Twinkle-K320E-APEX2 proximity labelling versus empty-vector control in mouse C2C12 myoblasts

K320E is a dominant-negative point mutant of Twinkle, the mitochondrial DNA helicase, and causes mtDNA deletions and damage. Mouse C2C12 myoblasts stably expressing Twinkle-K320E fused to the peroxidase APEX2 were labelled with biotin-phenol and a short hydrogen peroxide pulse. Biotinylated neighbouring proteins were isolated on streptavidin and compared with pull-downs from empty-vector cells.

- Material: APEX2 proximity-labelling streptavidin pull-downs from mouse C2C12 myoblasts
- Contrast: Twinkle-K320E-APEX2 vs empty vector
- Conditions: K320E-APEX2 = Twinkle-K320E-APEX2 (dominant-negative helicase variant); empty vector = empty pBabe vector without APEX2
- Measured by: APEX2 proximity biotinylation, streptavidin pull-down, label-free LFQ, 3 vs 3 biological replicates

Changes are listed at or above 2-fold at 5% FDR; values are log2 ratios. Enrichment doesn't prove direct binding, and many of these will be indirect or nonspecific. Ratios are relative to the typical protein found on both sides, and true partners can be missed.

Of 923 proteins compared, 283 were enriched.

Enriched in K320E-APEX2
Shmt2: +7.7; Sdha: +6.3; Acat1: +6.0; Hspe1: +6.0; Mdh2: +5.6; Idh3a: +5.2; Hadha: +5.1; Acadvl: +4.9; Acaa2: +4.9.
Tufm: +4.8; Glud1: +4.7; Mthfd1l: +4.6; Idh3b: +4.5; Acadl: +4.4; Trap1: +4.3; Pdhb: +4.1; Aco2: +4.1; Aldh18a1: +3.9.
Pck2: +3.8; Hspd1: +3.6; Cs: +3.6; FAM120A: +3.5; Hspa9: +3.1; Immt: +2.9; Atp5pb: +2.5; Bag3: +2.4; Angptl2: +2.4.
Hsd17b10: +2.3; Tmem33: +2.3; Myl12b: +2.3; Vdac3: +2.3; Slc25a11: +2.2; Ass1: +1.9; Atp5f1b: +1.9; Atp5po: +1.9; Suclg1: +1.8.
Arhgef2: +1.8; Hadhb: +1.8; Sucla2: +1.7; Rae1: +1.6; Copb1: +1.6; Slc25a4: +1.5; Idh3g: +1.5; Mccc1: +1.5; Pxdn: +1.5.
Idh2: +1.5; Erlin2: +1.4; Colgalt1: +1.4; Acot9: +1.4; Tmed2: +1.4; Tecr: +1.4; Prkaca: +1.3; Gpx8: +1.3; Col6a3: +1.3.
Vcan: +1.2; Ddx1: +1.2; Pccb: +1.2; Pcca: +1.2; Slc25a5: +1.1; Nup98: +1.1; Ranbp2: +1.1; Plod1: +1.1; Tspo: +1.1.
Calr: +1.1; Adam10: +1.1; Atp5f1a: +1.1; Plod3: +1.0; Rbm14: +1.0; Dpysl3: +1.0; Lrpap1: +1.0; Lrp1: +1.0; Col1a1: +1.0.
Pycr2: +1.0.

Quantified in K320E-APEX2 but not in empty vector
Aldh2: 3/3 replicates; Dlst: 3/3 replicates; Ogdh: 3/3 replicates; Dlat: 3/3 replicates; Oat: 3/3 replicates; Aldh1l2: 3/3 replicates; Pdha1: 3/3 replicates; Etfb: 3/3 replicates; Pitrm1: 3/3 replicates; Lrpprc: 3/3 replicates; Prdx3: 3/3 replicates; Twnk: 3/3 replicates; Oxct1: 3/3 replicates; Aebp1: 3/3 replicates; Nnt: 3/3 replicates; Grpel1: 3/3 replicates; Etfa: 3/3 replicates; Gls: 3/3 replicates; Mccc2: 3/3 replicates; Mthfd2: 3/3 replicates; Lonp1: 3/3 replicates; Atp5pd: 3/3 replicates; Eci1: 3/3 replicates; Uqcrc1: 3/3 replicates; Gfm1: 3/3 replicates.
Pmpca: 3/3 replicates; Bgn: 3/3 replicates; Acadm: 3/3 replicates; Ndufs1: 3/3 replicates; Atad3a: 3/3 replicates; Slc25a12: 3/3 replicates; Rcn3: 3/3 replicates; Cox5a: 3/3 replicates; Dld: 3/3 replicates; Echs1: 3/3 replicates; Pmpcb: 3/3 replicates; Nt5dc2: 3/3 replicates; Timm44: 3/3 replicates; Cox4i1: 3/3 replicates; Me2: 3/3 replicates; Fat1: 3/3 replicates; Iars2: 3/3 replicates; Fech: 3/3 replicates; Phldb2: 3/3 replicates; Sqor: 3/3 replicates; Sod2: 3/3 replicates; Sfxn3: 3/3 replicates; Prdx5: 3/3 replicates; Gatd3: 3/3 replicates; Sdhb: 3/3 replicates.
Cyc1: 3/3 replicates; Dglucy: 3/3 replicates; Letm1: 3/3 replicates; Atp5if1: 3/3 replicates; Gatm: 3/3 replicates; Ivd: 3/3 replicates; Pdhx: 3/3 replicates; Fam162a: 3/3 replicates; Acadsb: 3/3 replicates; C1qbp: 3/3 replicates; Tsfm: 3/3 replicates; Nid2: 3/3 replicates; Hadh: 3/3 replicates; Mrpl12: 3/3 replicates; Ndufs3: 3/3 replicates; C1qtnf3: 3/3 replicates; Ndufa9: 3/3 replicates; Atp5pf: 3/3 replicates; Ltbp3: 3/3 replicates; Nipsnap2: 3/3 replicates; Igf2r: 3/3 replicates; Stoml2: 3/3 replicates; Pdgfrb: 3/3 replicates; Abcd3: 3/3 replicates; Ndufs2: 3/3 replicates.
Ppa2: 3/3 replicates; Nup88: 3/3 replicates; Znf326: 3/3 replicates; Poldip2: 3/3 replicates; Ethe1: 3/3 replicates; Ndufv1: 3/3 replicates; Nfs1: 3/3 replicates; Dbn1: 3/3 replicates; Mcu: 3/3 replicates; Hexa: 3/3 replicates; Mrps22: 3/3 replicates; Rab18: 3/3 replicates; Ndufab1: 3/3 replicates; Hspb8: 3/3 replicates; Acot2/Acot1: 3/3 replicates; Adamtsl3: 3/3 replicates; Hibadh: 3/3 replicates; Ak3: 3/3 replicates; Nfu1: 3/3 replicates; Clpx: 3/3 replicates; Ptgr3: 3/3 replicates; Cox5b: 3/3 replicates; Pdk3: 3/3 replicates; Mrps34: 3/3 replicates; Sdf2l1: 3/3 replicates.
Yars2: 3/3 replicates; Afg3l2: 3/3 replicates; Cnn2: 3/3 replicates; Bcat2: 3/3 replicates; Ssbp1: 3/3 replicates; Loxl3: 3/3 replicates; Pnpt1: 3/3 replicates; Ech1: 3/3 replicates; Dbt: 3/3 replicates; Mecr: 3/3 replicates; Sumf1: 3/3 replicates; Abcb7: 3/3 replicates; Dnajb2: 3/3 replicates; Etfdh: 3/3 replicates; Dnaja2: 3/3 replicates; Nup93: 3/3 replicates; Mrps6: 3/3 replicates; Bphl: 3/3 replicates; Upf1: 3/3 replicates; Acad8: 3/3 replicates; Ctnnd1: 3/3 replicates; Nipsnap3b: 3/3 replicates; Chchd3: 3/3 replicates; Purb: 3/3 replicates; Mrps25: 3/3 replicates.
Foxp1: 3/3 replicates; Sfxn1: 3/3 replicates; Rhog: 3/3 replicates; Mrps17: 3/3 replicates; Islr: 3/3 replicates; Cisd3: 3/3 replicates; Oxa1l: 3/3 replicates; Nt5dc3: 3/3 replicates; Gfpt1: 3/3 replicates; Tgfb3: 3/3 replicates; Suclg2: 3/3 replicates; Ttc17: 3/3 replicates; Atp5f1d: 3/3 replicates; Esyt2: 3/3 replicates; Atp6v1c1: 3/3 replicates; Atn1: 3/3 replicates; Acsf2: 3/3 replicates; Dctn1: 3/3 replicates; Ndufs6: 3/3 replicates; Wls: 3/3 replicates; Mpc2: 3/3 replicates; Mrps27: 3/3 replicates; Dnaja3: 3/3 replicates; Mcm4: 3/3 replicates; Tnrc6b: 3/3 replicates.
Tomm40: 3/3 replicates; Smtn: 3/3 replicates; Sec16a: 3/3 replicates; Slc25a1: 3/3 replicates; Yipf5: 3/3 replicates; Cad: 3/3 replicates; Poglut1: 3/3 replicates; Stim2: 3/3 replicates; Ndufaf2: 3/3 replicates; Timm50: 3/3 replicates; Ctsa: 3/3 replicates; Ndufa2: 3/3 replicates; Isca1: 3/3 replicates; Tbl1x: 3/3 replicates; Nup62: 3/3 replicates; Mmut: 3/3 replicates; Grsf1: 3/3 replicates; Psmc3: 3/3 replicates; Tor1b: 3/3 replicates; Pcbp4: 3/3 replicates; Psmc4: 3/3 replicates; Nudt5: 3/3 replicates; Atf6: 3/3 replicates; Hnrnpf: 3/3 replicates; Ndufa5: 3/3 replicates.
Dcaf7: 3/3 replicates; Lars1: 3/3 replicates; Mrps18b: 3/3 replicates; Ltbp2: 3/3 replicates; Rars2: 3/3 replicates; Iscu: 3/3 replicates; Slc25a20: 3/3 replicates; Maip1: 3/3 replicates; Naxe: 3/3 replicates; Cdc42ep1: 3/3 replicates; Cyfip1/Cyfip2: 3/3 replicates; Coq9: 3/3 replicates; Hars2: 3/3 replicates; Scpep1: 3/3 replicates; Mrps9: 3/3 replicates; Ndufa6: 3/3 replicates; Abhd12: 3/3 replicates; Hax1: 3/3 replicates; Birc6: 3/3 replicates; Ncstn: 3/3 replicates; Chchd6: 3/3 replicates; Eci2: 3/3 replicates; Lgmn: 3/3 replicates; Saraf: 3/3 replicates; U2surp: 3/3 replicates.
Gpt2: 3/3 replicates; Cyp20a1: 3/3 replicates; Parva: 3/3 replicates; Os9: 3/3 replicates; Ccnt1: 3/3 replicates; Tpm2: 3/3 replicates; Mrpl16: 3/3 replicates; Fxr2: 3/3 replicates; Pld3: 3/3 replicates; Prkaa1: 3/3 replicates.

Mitochondrial matrix enzymes dominate the enriched set, including the TCA cycle, pyruvate dehydrogenase and 2-oxoglutarate dehydrogenase components, beta-oxidation enzymes and mitochondrial chaperones. The cristae organiser MIC60 is also enriched, which fits the labelling of inner-membrane proteins. The mutant bait itself was recovered at lower levels than wild-type Twinkle, so enrichment strength is not a direct readout of bait amount.